## Bos taurus MCAM, Melanoma cell adhesion molecule

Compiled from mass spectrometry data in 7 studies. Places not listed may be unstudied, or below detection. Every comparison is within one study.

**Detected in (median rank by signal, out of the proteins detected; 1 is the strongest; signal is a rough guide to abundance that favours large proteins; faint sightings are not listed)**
cumulus cells | #780 of 2100 (1 study)
corpus luteum | #1200 of 1700 (1 study)
arcuate nucleus | #2100 of 4300 (1 study)
testis | #2200 of 4400 (1 study)
kidney | #2400 of 5200 (1 study)

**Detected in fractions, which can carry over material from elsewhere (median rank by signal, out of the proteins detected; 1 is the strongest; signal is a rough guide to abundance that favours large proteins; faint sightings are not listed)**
BL20 cells, extracellular vesicles (Bos taurus with Theileria annulata) | #87 of 810 (1 study)
ovarian medulla, decellularized extracellular matrix | #560 of 2200 (1 study)
oviduct, decellularized extracellular matrix | #630 of 2500 (1 study)

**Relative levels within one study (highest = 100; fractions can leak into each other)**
oviduct decellularized extracellular matrix 100, ovarian medulla decellularized extracellular matrix 98, endometrium decellularized extracellular matrix 77, ovarian cortex decellularized extracellular matrix 32

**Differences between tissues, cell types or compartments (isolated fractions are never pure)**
ovarian cortex vs ovarian medulla — Bos taurus decellularized extracellular matrix — 3.1× lower (n=10)